WARS (Tryptophan--tRNA ligase, cytoplasmic), Homo sapiens [A0A024R6K8]

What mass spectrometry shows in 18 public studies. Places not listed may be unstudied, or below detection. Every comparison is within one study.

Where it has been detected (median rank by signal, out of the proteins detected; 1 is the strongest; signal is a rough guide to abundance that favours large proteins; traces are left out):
coronary artery smooth muscle cells: rank 250 of 3600 (2 studies, 240 to 270)
CHME3 cells: rank 320 of 3800 (1 study)
NALM-6 cells: rank 640 of 8100 (1 study)
brain microvascular endothelial cells: rank 480 of 4400 (2 studies, 270 to 700)
ReN-derived astrocytes: rank 460 of 2300 (1 study)
blood platelets: rank 1000 of 4100 (1 study)
liver microtissues: rank 650 of 1300 (1 study)
hTERT-BJ-5ta fibroblasts: rank 890 of 2300 (1 study)

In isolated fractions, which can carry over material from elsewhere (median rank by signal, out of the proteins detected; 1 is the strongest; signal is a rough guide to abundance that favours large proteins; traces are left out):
brain microvascular endothelial cells, extracellular vesicles: rank 200 of 2900 (1 study)
NCI-H2081 cells, culture medium: rank 200 of 1400 (1 study)
HBEC34-KT cells, culture medium: rank 330 of 1400 (1 study)
Huh7 cells, cytoplasm: rank 810 of 5700 (1 study)
HCC4018 cells, culture medium: rank 420 of 1500 (1 study)
Man-13 embryonic stem cells, culture medium: rank 530 of 2300 (1 study)

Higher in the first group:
human MDA-MB-231BR breast cancer cells | Plasmax vs DMEM culture medium | 6.3-fold (n=3)
surface proteins of human monocyte-derived macrophages differentiated in culture from CD14+ blood monocytes | interferon gamma (M1 polarisation) vs M-CSF-only control | 12-fold (n=2)
pancreatic cells differentiated in vitro from human embryonic stem cell line HUES8 | day 59 duct-like organoids vs day 13 pancreatic progenitors | 1.7-fold (n=3)

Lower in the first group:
human TIG-3 diploid fibroblast lines | hTERT and SV40 T antigen immortalization vs parental cells | 1.6-fold (n=3)

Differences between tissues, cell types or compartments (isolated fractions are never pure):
laser-microdissected formalin-fixed paraffin-embedded lung sections from people with idiopathic pulmonary fibrosis | blood vessels vs alveoli | 3.7-fold lower (n=3)